# Glycine max LOC100810796, Rhodanese domain-containing protein [I1KHX0]

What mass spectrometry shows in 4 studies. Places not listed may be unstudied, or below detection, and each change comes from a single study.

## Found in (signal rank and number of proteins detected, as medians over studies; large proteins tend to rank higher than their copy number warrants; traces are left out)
- leaf (Glycine max with Tetranychus urticae); no. 530 of 840 (1 study)
- leaf; no. 870 of 1900 (3 studies, 290 to 2300)

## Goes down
- first trifoliate leaves of soybean (Williams 82) seedlings grown hydroponically | low phosphate vs high phosphate | quantified only in High phosphate (n=3)